Undeclared human proteins in unused commercial IVF embryo culture medium (Product A)

This is fresh, never-used monophasic embryo culture medium from one commercial manufacturer, sampled from several production lots. The only declared protein in it is human serum albumin, which is purified from donated human blood plasma. Any other human proteins detected are therefore undeclared carry-over, most likely co-purified with the albumin.

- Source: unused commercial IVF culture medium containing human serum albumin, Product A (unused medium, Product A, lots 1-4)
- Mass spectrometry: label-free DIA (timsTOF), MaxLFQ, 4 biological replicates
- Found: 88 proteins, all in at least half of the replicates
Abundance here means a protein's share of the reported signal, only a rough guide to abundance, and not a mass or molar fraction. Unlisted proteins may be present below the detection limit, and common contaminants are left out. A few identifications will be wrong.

ALB: 370000 ppm; HP/HPR: 220000 ppm; HPX: 95000 ppm; AFM: 43000 ppm; A1BG: 41000 ppm; ORM1: 32000 ppm; AHSG: 24000 ppm; LRG1: 20000 ppm; ORM2: 18000 ppm; APOA2: 14000 ppm; HBB: 13000 ppm; SERPING1: 11000 ppm; HBA1: 9300 ppm; TF: 8500 ppm; AMBP: 8100 ppm; PGLYRP2: 7600 ppm; TTR: 7500 ppm; APOH: 6600 ppm; AZGP1: 6100 ppm; KNG1: 4600 ppm.
APOD: 2800 ppm; AGT: 2700 ppm; RBP4: 2500 ppm; APOC3: 2100 ppm; SERPINA1: 1900 ppm; CP: 1700 ppm; SERPINA7: 1600 ppm; C1RL: 1500 ppm; APOM: 1300 ppm; APOC2: 1300 ppm; FETUB: 1300 ppm; ATRN: 1300 ppm; CPN2: 1100 ppm; LCAT: 1000 ppm; SERPINA6: 1000 ppm; GC: 1000 ppm; CD44: 970 ppm; SERPINA3: 970 ppm; SERPINF2: 850 ppm; BTD: 850 ppm.
ITIH4: 840 ppm; LUM: 830 ppm; IGKC: 820 ppm; CA1: 760 ppm; DEFA3/DEFA1: 690 ppm; APOA1: 580 ppm; PI16: 510 ppm; VASN: 450 ppm; HBD: 440 ppm; CD14: 430 ppm; APOC1: 410 ppm; BCHE: 370 ppm; SAA4: 330 ppm; SERPINC1: 320 ppm; PLXDC2: 290 ppm; GPLD1: 280 ppm; C4A/C4B: 270 ppm; LYVE1: 270 ppm; PVR: 260 ppm; CPN1: 250 ppm.
PRG4: 240 ppm; SHBG: 240 ppm; CPB2: 230 ppm; CNDP1: 230 ppm; GGH: 220 ppm; PEPD: 210 ppm; VNN1: 210 ppm; GP1BA: 200 ppm; AOC3: 170 ppm; PLTP: 150 ppm; SELL: 150 ppm; HPR: 120 ppm; IL1RAP: 110 ppm; CRISP3: 110 ppm; PTGDS: 110 ppm, detected in 3 of 4; DPP4: 110 ppm; ICAM2: 100 ppm; PTPRG: 97 ppm; ALCAM: 91 ppm; ICAM1: 80 ppm.
MCAM: 73 ppm; CTBS: 69 ppm; CDH1: 66 ppm; ANPEP: 65 ppm; IGHA1: 48 ppm, detected in 3 of 4; SPP2: 48 ppm; HGFAC: 41 ppm; KLKB1: 15 ppm, detected in 2 of 4.

After albumin itself, the most abundant proteins are classic plasma carrier and acute-phase proteins such as haptoglobin, hemopexin, afamin, alpha-1B-glycoprotein and the orosomucoids, the same proteins that tend to bind to albumin or co-purify with it. Hemoglobin chains and carbonic anhydrase 1 point to some red-cell material in the source plasma. Apolipoproteins, complement regulators and serpins are also present, but not in serum proportions: immunoglobulin, alpha-1-antitrypsin and apolipoprotein A-I are minor here.